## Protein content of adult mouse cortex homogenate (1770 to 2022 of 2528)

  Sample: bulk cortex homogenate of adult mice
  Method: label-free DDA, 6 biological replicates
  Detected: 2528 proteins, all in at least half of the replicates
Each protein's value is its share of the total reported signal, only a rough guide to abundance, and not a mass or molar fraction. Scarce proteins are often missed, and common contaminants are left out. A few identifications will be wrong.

| Rank | Gene | Share (ppm) |
| --- | --- | --- |
| 1770 | Pdk1 | 49 |
| 1771 | Capns1 | 49 |
| 1772 | Marcksl1 | 48 |
| 1773 | Stk39 | 48 |
| 1774 | Copz1 | 48 |
| 1775 | Ruvbl1 | 48 |
| 1776 | Timm50 | 48 |
| 1777 | Sez6l2 | 48 |
| 1778 | Ahnak | 48 |
| 1779 | Eif4a3 | 48 |
| 1780 | Acox1 | 48 |
| 1781 | Gabbr1 | 48 |
| 1782 | Micos10 | 48 |
| 1783 | Klc2 | 48 |
| 1784 | Hsdl1 | 48 |
| 1785 | Asah1 | 48 |
| 1786 | Tagln | 48 |
| 1787 | Pcdhgc5 | 48 |
| 1788 | Txndc12 | 47 |
| 1789 | Nudt9 | 47 |
| 1790 | Cars1 | 47 |
| 1791 | Tcea1 | 47 |
| 1792 | Cntnap2 | 47 |
| 1793 | Arhgdib | 47 |
| 1794 | Cul3 | 47 |
| 1795 | Gorasp2 | 47 |
| 1796 | Copb2 | 47 |
| 1797 | Eif3i | 47 |
| 1798 | Grin2b | 47 |
| 1799 | Ccdc136 | 47 |
| 1800 | Sh3kbp1 | 47 |
| 1801 | Isca1 | 47 |
| 1802 | Snrpg | 47 |
| 1803 | Shfl | 47 |
| 1804 | Kif1a | 47 |
| 1805 | Eci2 | 47 |
| 1806 | Eml4 | 47 |
| 1807 | Penk | 47 |
| 1808 | Bola1 | 47 |
| 1809 | Fam162a | 46 |
| 1810 | Copb1 | 46 |
| 1811 | Lsm12 | 46 |
| 1812 | Asap1 | 46 |
| 1813 | Cope | 46 |
| 1814 | Tomm34 | 46 |
| 1815 | Dcun1d1 | 46 |
| 1816 | Uso1 | 46 |
| 1817 | Rbm14 | 46 |
| 1818 | Clasp2 | 46 |
| 1819 | Acss2 | 46 |
| 1820 | Nmral1 | 46 |
| 1821 | Actr10 | 46 |
| 1822 | Arhgef7 | 46 |
| 1823 | Mlec | 46 |
| 1824 | Rnmt | 46 |
| 1825 | Pgam2 | 45 |
| 1826 | Ppp2r5c | 45 |
| 1827 | Pabpn1 | 45 |
| 1828 | Slc44a1 | 45 |
| 1829 | Pafah1b3 | 45 |
| 1830 | Aimp2 | 45 |
| 1831 | Apeh | 45 |
| 1832 | Timm8b | 45 |
| 1833 | Tmx3 | 45 |
| 1834 | Mfn2 | 45 |
| 1835 | Serpina1e | 45 |
| 1836 | Rap2b | 45 |
| 1837 | Mtdh | 45 |
| 1838 | Cryab | 45 |
| 1839 | Usp7 | 45 |
| 1840 | Rp2 | 45 |
| 1841 | Ilf3 | 45 |
| 1842 | Snap29 | 44 |
| 1843 | Hmgb3 | 44 |
| 1844 | Dip2b | 44 |
| 1845 | Gmpr2 | 44 |
| 1846 | Astn1 | 44 |
| 1847 | Rdx | 44 |
| 1848 | Timm8a1 | 44 |
| 1849 | Myo18a | 44 |
| 1850 | Ube3a | 44 |
| 1851 | Gucy1b1 | 44 |
| 1852 | Cse1l | 44 |
| 1853 | Adprs | 44 |
| 1854 | Agap2 | 44 |
| 1855 | Lrrc57 | 43 |
| 1856 | Mtnd1 | 43 |
| 1857 | Cnksr2 | 43 |
| 1858 | Ubr4 | 43 |
| 1859 | Hdhd3 | 43 |
| 1860 | Sf3b3 | 43 |
| 1861 | Rabggta | 43 |
| 1862 | Iqsec2 | 43 |
| 1863 | Picalm | 43 |
| 1864 | Dclk2 | 43 |
| 1865 | Lars1 | 43 |
| 1866 | Shmt2 | 43 |
| 1867 | Cyfip1 | 43 |
| 1868 | Abhd6 | 43 |
| 1869 | Cmbl | 43 |
| 1870 | Tigar | 43 |
| 1871 | Ociad1 | 42 |
| 1872 | Sdhaf4 | 42 |
| 1873 | Ssr1 | 42 |
| 1874 | Mtx1 | 42 |
| 1875 | Impdh2 | 42 |
| 1876 | Cfap418 | 42 |
| 1877 | Eif2s2 | 42 |
| 1878 | Nudt5 | 42 |
| 1879 | Q8C3W1 | 42 |
| 1880 | Scg5 | 42 |
| 1881 | Ctnna1 | 42 |
| 1882 | Sbf1 | 42 |
| 1883 | Prmt5 | 42 |
| 1884 | Arfgef3 | 42 |
| 1885 | Lnpk | 42 |
| 1886 | Sez6l | 42 |
| 1887 | Cttnbp2 | 42 |
| 1888 | Ppm1b | 41 |
| 1889 | Nectin1 | 41 |
| 1890 | Ctnnd2 | 41 |
| 1891 | Arsa | 41 |
| 1892 | Tom1 | 41 |
| 1893 | Tmpo | 41 |
| 1894 | Gbe1 | 41 |
| 1895 | Arcn1 | 41 |
| 1896 | Vwa5a | 41 |
| 1897 | Smarcc2/Smarcc1 | 41 |
| 1898 | Gfm1 | 41 |
| 1899 | Blvrb | 41 |
| 1900 | Chm | 41 |
| 1901 | Plcl2 | 41 |
| 1902 | Grn | 41 |
| 1903 | Sacm1l | 41 |
| 1904 | Wfs1 | 41 |
| 1905 | Hapln2 | 41 |
| 1906 | Ociad2 | 40 |
| 1907 | Clvs2 | 40 |
| 1908 | Sae1 | 40 |
| 1909 | Dnajb11 | 40 |
| 1910 | Pcnp | 40 |
| 1911 | Agpat3 | 40 |
| 1912 | Carmil2 | 40 |
| 1913 | Vti1b | 40 |
| 1914 | Uap1l1 | 40 |
| 1915 | Bag5 | 40 |
| 1916 | Adrm1 | 40 |
| 1917 | Mrtfb | 40 |
| 1918 | Exoc7 | 40 |
| 1919 | Eif3c | 40 |
| 1920 | Cnn3/Cnn2 | 40 |
| 1921 | Bcs1l | 40 |
| 1922 | Prepl | 40 |
| 1923 | Wdr44 | 40 |
| 1924 | Akap12 | 40 |
| 1925 | Cacnb4/Cacnb1 | 40 |
| 1926 | Xpo1 | 40 |
| 1927 | Dguok | 40 |
| 1928 | Ctsa | 39 |
| 1929 | Oplah | 39 |
| 1930 | Slc12a2 | 39 |
| 1931 | Naa50 | 39 |
| 1932 | Ech1 | 39 |
| 1933 | Hopx | 39 |
| 1934 | Epn2 | 39 |
| 1935 | Shank2 | 39 |
| 1936 | Gdpd1 | 39 |
| 1937 | Macf1 | 39 |
| 1938 | Serpinb9 | 39 |
| 1939 | Dgkb | 39 |
| 1940 | Prune1 | 39 |
| 1941 | Acadsb | 39 |
| 1942 | Gnb4 | 39 |
| 1943 | Glg1 | 39 |
| 1944 | Synj2bp | 38 |
| 1945 | Tsg101 | 38 |
| 1946 | Fbxo3 | 38 |
| 1947 | Pmm2 | 38 |
| 1948 | Atad1 | 38 |
| 1949 | Prkcd | 38 |
| 1950 | Lrrc47 | 38 |
| 1951 | Llgl1 | 38 |
| 1952 | Stard10 | 38 |
| 1953 | Dtna | 38 |
| 1954 | Shank1 | 38 |
| 1955 | Galk1 | 38 |
| 1956 | Pmpca | 38 |
| 1957 | Rab3gap2 | 38 |
| 1958 | Nos1 | 38 |
| 1959 | Vps45 | 38 |
| 1960 | Eif3l | 38 |
| 1961 | Bag6 | 38 |
| 1962 | Copa | 38 |
| 1963 | Dhrs1 | 38 |
| 1964 | Dbt | 38 |
| 1965 | Nckipsd | 38 |
| 1966 | Acy1 | 38 |
| 1967 | Snrpa | 38 |
| 1968 | Arfip2 | 38 |
| 1969 | Rras/Rras2 | 37 |
| 1970 | Pten | 37 |
| 1971 | Slc16a1 | 37 |
| 1972 | Cacnb3 | 37 |
| 1973 | Lzic | 37 |
| 1974 | Rcn1 | 37 |
| 1975 | Atg3 | 37 |
| 1976 | Pitpnm1 | 37 |
| 1977 | Prkar1b | 37 |
| 1978 | Rab4a | 37 |
| 1979 | Eif3h | 37 |
| 1980 | Tmod1 | 37 |
| 1981 | Sephs1 | 37 |
| 1982 | Ccar2 | 37 |
| 1983 | Copg1 | 37 |
| 1984 | Gfus | 37 |
| 1985 | Srp14 | 37 |
| 1986 | Eif6 | 37 |
| 1987 | Cul5 | 37 |
| 1988 | Cntn2 | 36 |
| 1989 | Sec24c | 36 |
| 1990 | Elmo1 | 36 |
| 1991 | Pex5l | 36 |
| 1992 | Snx6 | 36 |
| 1993 | Ppm1f | 36 |
| 1994 | Rabgap1 | 36 |
| 1995 | Rps6ka1 | 36 |
| 1996 | Sh3gl3 | 36 |
| 1997 | Nit1 | 36 |
| 1998 | Kyat3 | 36 |
| 1999 | Slc25a25 | 36 |
| 2000 | Adam11 | 36 |
| 2001 | Armt1 | 36 |
| 2002 | Eif3a | 35 |
| 2003 | Dlgap3 | 35 |
| 2004 | Aamdc | 35 |
| 2005 | Api5 | 35 |
| 2006 | Cpt1c | 35 |
| 2007 | Mtch1 | 35 |
| 2008 | Lman2 | 35 |
| 2009 | Mettl15 | 35 |
| 2010 | Rnf14 | 35 |
| 2011 | Relch | 35 |
| 2012 | Taco1 | 35 |
| 2013 | Eif4g1 | 35 |
| 2014 | Gabrg2/Gabrg1 | 35 |
| 2015 | Ak2 | 35 |
| 2016 | Sort1 | 35 |
| 2017 | Srgap3 | 35 |
| 2018 | Etf1 | 35 |
| 2019 | Stxbp5l | 35 |
| 2020 | Map1s | 35 |
| 2021 | Bckdha | 35 |
| 2022 | Csdc2 | 35 |